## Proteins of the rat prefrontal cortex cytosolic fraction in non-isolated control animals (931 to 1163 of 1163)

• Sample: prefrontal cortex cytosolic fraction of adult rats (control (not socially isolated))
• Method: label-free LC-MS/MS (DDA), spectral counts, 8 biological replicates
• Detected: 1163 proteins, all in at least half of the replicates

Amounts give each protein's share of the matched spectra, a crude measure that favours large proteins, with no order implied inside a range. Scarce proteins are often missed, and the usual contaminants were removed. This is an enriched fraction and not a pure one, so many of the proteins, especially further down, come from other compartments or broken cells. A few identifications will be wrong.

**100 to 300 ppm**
gene	accession	usual_location
Acads	P15651	mitochondrion
Adgrl1	O88917	cell membrane and cell projection
Adhfe1	Q4QQW3	mitochondrion
Anp32b	Q9EST6	nucleus
Anxa5	P14668	
Aplp2	P15943	membrane
Atp2b2	P11506	cell membrane and synapse
Bles03	Q566Q8	
Bzw1	Q6P7P5	
Ca1	B0BNN3	cytoplasm
Cadm1	Q6AYP5	cell membrane and synapse
Cend1	Q5FVI4	membrane
Chkb	O54783	
Clic1	Q6MG61	nucleus and cytoplasm
Clip2	O55156	cytoplasm and cytoskeleton
Clstn1	Q6Q0N0	postsynaptic cell membrane and endoplasmic reticulum
Clvs1	A6JFQ6	Golgi and early endosome membrane
Cntn2	P22063	cell membrane
Cpt2	P18886	mitochondrion
Csde1	P18395	cytoplasm and stress granule
Dars1	P15178	cytoplasm
Dcxr	Q920P0	membrane
Dhtkd1	Q4KLP0	mitochondrion
Dnm2	P39052	cytoplasm and cytoskeleton
Dpy30	Q8K3E7	nucleus and Golgi
Dync1i1	Q63100	cytoplasm and chromosome
Dync1li1	Q9QXU8	cytoplasm and chromosome
Eif2s3y/Eif2s3	C9WPN6	
Gclm	P48508	
Gga3	A0A0G2JV04	Golgi and endosome membrane
Ggps1	Q6F596	cytoplasm and perinuclear region
Gsk3b	P18266	cytoplasm and nucleus
H1-6/H1-4	P06349	nucleus and chromosome
Hadha	Q64428	mitochondrion
Hdgfl3	Q923W4	nucleus
Hnrnpf	Q794E4	nucleus and nucleoplasm
Homer1	Q9Z214	cytoplasm and postsynaptic density
Hpcal1	P62749	membrane
Hspa2	P14659	cytoplasm and cytoskeleton
Igh-1a	P20761	
Impdh2	E9PU28	cytoplasm and nucleus
Lrrc57	Q5FVI3	membrane
Mag	P07722	cell membrane and membrane raft
Magi1	Q4L1J4	cell junction and tight junction
Metap2	P38062	cytoplasm
Ndrg3	Q6AYR2	
Nras	Q04970	cell membrane and Golgi
Padi2	P20717	cytoplasm
Paics	P51583	
Pcbd1	P61459	cytoplasm and nucleus
Pcp4	P63055	
Pmpcb	Q03346	mitochondrion
Ppp1r11	Q6MFY6	
Ppp1r9b	O35274	cytoplasm and cytoskeleton
Prmt1	Q63009	nucleus and nucleoplasm
Prrt2	D3ZFB6	cell membrane and presynaptic cell membrane
Pter	Q63530	cytoplasm and cytosol
Rab35	Q5U316	cell membrane and membrane
Rplp2	P02401	
Rps12	P63324	nucleus and nucleolus
Ruvbl1	P60123	nucleus and nucleoplasm
Scg5	P27682	secreted
Sdhb	P21913	mitochondrion
Tpp1	Q9EQV6	lysosome and melanosome
Txndc12	Q498E0	endoplasmic reticulum
Ubac1	Q5XIR9	cytoplasm
Ube2d3/Ube2d2/Ube2d2b	P61078	cell membrane and endosome membrane
Ufd1	Q9ES53	nucleus and cytoplasm
Uqcrc2	P32551	mitochondrion
Wdr7	Q9ERH3	

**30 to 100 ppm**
gene_name	accession	usual_location
Aacs	Q9JMI1	cytoplasm and cytosol
Acaa2	P13437	mitochondrion
Acadvl	P45953	mitochondrion
Acan	P07897	secreted and extracellular space
Adcy6/Adcy5	Q03343	cell membrane and cell projection
Adi1	Q562C9	cytoplasm and nucleus
Ak2	P29410	mitochondrion
Appl2	B4F779	early endosome membrane and nucleus
Arl2	O08697	mitochondrion and cytoplasm
Arpc5	Q4KLF8	cytoplasm and cytoskeleton
Atox1	Q9WUC4	
Atp2b1/Atp2b3	P11505	cell membrane and basolateral cell membrane
Atp5f1e	P29418	mitochondrion
Auh	F1LU71	mitochondrion
Bag5	Q5QJC9	
Bax	Q63690	mitochondrion and cytoplasm
Bcas1	Q3ZB98	cytoplasm
Bckdhb	P35738	mitochondrion
Bdh1	P29147	mitochondrion
Brox	Q4V8K5	nucleus
Brsk1	B2DD29	cytoplasm and nucleus
Brsk2	D3ZML2	cytoplasm and cytoskeleton
Cadm3	Q1WIM3	cell membrane and cell junction
Cald1	Q62736	cytoplasm and cytoskeleton
Camkk1	P97756	cytoplasm and nucleus
Capn2	Q07009	cytoplasm and cell membrane
Capns1	Q64537	cytoplasm and cell membrane
Casp3	P55213	cytoplasm
Cast	P27321	
Cd47	P97829	cell membrane
Cdk5rap2	Q9JLH5	cytoplasm and cytoskeleton
Cfap36	Q4V8E4	nucleus and cytoplasm
Chga	P10354	cytoplasmic vesicle and secretory vesicle
Chordc1	D4A4T9	
Crip2	P36201	
Crtc1	Q157S1	cytoplasm and nucleus
Cryz	Q6AYT0	cytoplasm
Ctnnb1	Q9WU82	cytoplasm and nucleus
Ctps2	Q5U2N0	
Cyth2/Cyth1/Cyth3	P63035	cell membrane and cytoplasm
Dbn1	Q07266	cytoplasm and cell projection
Dhps	Q6AY53	
Dnah1	Q63164	cytoplasm and cytoskeleton
Dnajc5	P60905	cytoplasm and cytosol
Dnph1	O35820	cytoplasm and nucleus
Ehd2/Ehd1	Q4V8H8	cell membrane and membrane
Eif1a	Q6VV72	cytoplasm
Eif3b	Q4G061	cytoplasm and stress granule
Eif3c	B5DFC8	cytoplasm
Eif3d	Q6AYK8	cytoplasm
Eif3e	Q641X8	cytoplasm and nucleus
Eif3i	B0BNA7	cytoplasm
Eipr1	Q5PPK9	Golgi
Elp2	Q496Z0	cytoplasm and nucleus
Erap1	Q9JJ22	endoplasmic reticulum
Farsa	Q505J8	cytoplasm
Fat2	O88277	cell membrane and cell junction
Fbxo6	Q923V4	cytoplasm
Fbxo7	Q68FS3	cytoplasm and nucleus
Fnta	Q04631	
Gabarapl2/Gabarapl1	P60522	cytoplasmic vesicle and autophagosome
Gas7	O55148	cytoplasm
Gfm1	Q07803	mitochondrion
Gna11	Q9JID2	cell membrane and cytoplasm
Gnb4	O35353	
Gng7	P43425	cell membrane
Grk2/Grk3	P26817	cytoplasm and cell membrane
Hck/Lyn/Src	P50545	cytoplasmic vesicle and secretory vesicle
Hp1bp3	Q6P747	nucleus and chromosome
Hsbp1	Q8K3X8	nucleus
Hsdl2	Q4V8F9	peroxisome and mitochondrion
Igbp1	O08836	cytoplasm
Kars1	Q5XIM7	cytoplasm and cytosol
Khsrp	Q99PF5	nucleus and cytoplasm
Kif2b/Kif2a	Q5XI51	cytoplasm and cytoskeleton
L1cam	Q05695	cell membrane and cell projection
Lgi1	Q8K4Y5	secreted and synapse
Lin7c	Q792I0	cell membrane and basolateral cell membrane
Lrp1	G3V928	cell membrane and membrane
Lypla1	P70470	cytoplasm and cell membrane
Macrod1	Q8K4G6	nucleus
Map2k2	P36506	cytoplasm and membrane
Marcksl1	Q9EPH2	cytoplasm and cytoskeleton
Mcts1	Q4G009	cytoplasm
Mesd	Q5U2R7	endoplasmic reticulum
Mink1	F1LP90	cytoplasm and postsynaptic density
Mpp3	O88954	apical cell membrane and cell membrane
Ndrg1	Q6JE36	cytoplasm and cytosol
Ndufaf4	Q9NQR8	mitochondrion and membrane
Ndufaf5	B2GV71	mitochondrion
Nfs1	Q99P39	mitochondrion and cytoplasm
Niban2	B4F7E8	cytoplasm and cytosol
Nol3	Q62881	cytoplasm and mitochondrion
Nploc4	Q9ES54	cytoplasm and cytosol
Npr3	P41740	cell membrane
Nrdc	P47245	mitochondrion and cell projection
Nrxn1	Q63372	presynaptic cell membrane
Nudcd2	Q5M823	chromosome and centromere
Nudt4	Q99MY2	cytoplasm
Olfm1	Q62609	secreted and synapse
Oplah	P97608	cytoplasm and cytosol
Osgep	Q9WVS2	cytoplasm and nucleus
Ostf1	Q6P686	cytoplasm
Pank4	Q923S8	cytoplasm
Pde1c	Q63421	lysosome
Pde2a	Q01062	cell membrane and cytoplasm
Pex19	Q9QYU1	cytoplasm and peroxisome
Ppp2r5b	Q80W83	cytoplasm
Prdx4	Q9Z0V5	cytoplasm and endoplasmic reticulum
Prkca/Prkcb	P05696	cytoplasm and cell membrane
Prkce	P09216	cytoplasm and cytoskeleton
Prpf19	Q9JMJ4	nucleus and nucleoplasm
Prpsap1	Q63468	
Prrc1	Q3T1I4	Golgi and cytoplasm
Psmd9	Q9WTV5	
Ptbp2	Q66H20	nucleus
Ptma	P06302	nucleus
Ptpn23	O88902	nucleus and cytoplasm
Ptpn9	Q641Z2	cytoplasm
Q642A4	Q642A4	
Qrsl1	Q5FWT5	mitochondrion
Rab3gap2	Q5U1Z0	cytoplasm and endoplasmic reticulum
Rabggtb	Q08603	
Rap2b	P61227	recycling endosome membrane
Rars1	P40329	cytoplasm and cytosol
Rasa1	P50904	cytoplasm
Rbp1	P02696	cytoplasm and lipid droplet
Renbp	P51607	
Rheb	Q62639	endomembrane system and lysosome
Rhob	P62747	late endosome membrane and cell membrane
Ric8a	Q80ZG1	cytoplasm and cell cortex
Rnmt	Q5U2U7	nucleus
Rps13	P62278	cytoplasm and nucleus
Rps8	P62243	cytoplasm and membrane
Rraga/RragB	Q63486	cytoplasm and nucleus
Rtn1	Q64548	endoplasmic reticulum and Golgi
Rwdd1	Q99ND9	
Sardh	Q64380	mitochondrion
Scg2	P10362	secreted
Serpinb1a	Q4G075	secreted and cytoplasm
Serpini1	Q9JLD2	secreted and cytoplasmic vesicle
Sh3glb1	Q6AYE2	cytoplasm and Golgi
Shroom2	Q7TP36	apical cell membrane and cell junction
Slk	O08815	cytoplasm
Snrpb/Snrpn	P17136	cytoplasm and cytosol
Ssb	P38656	nucleus
Stk39	O88506	cytoplasm and nucleus
Stmn2	P21818	cytoplasm and perinuclear region
Stxbp5	Q9WU70	cytoplasm and cell membrane
Sult1d1	G3V9R3	cytoplasm
Sumo1	Q5I0H3	nucleus and cytoplasm
Synrg	Q9JKC9	cytoplasm and Golgi
Taco1	B2RYT9	mitochondrion
Tbcel	Q5PQJ7	cytoplasm and cytoskeleton
Timm8a	Q9WVA1	mitochondrion
Tmsb4x	P62329	cytoplasm and cytoskeleton
Uqcrfs1	P20788	mitochondrion
Urod	P32362	cytoplasm and cytosol
Usp46	F1M625	cytoplasm
Vcpip1	Q8CF97	nucleus and cytoplasm
Vgf	P20156	secreted and cytoplasmic vesicle
Wasf1	Q5BJU7	cytoplasm and cytoskeleton
Wdr77	Q4QR85	nucleus and cytoplasm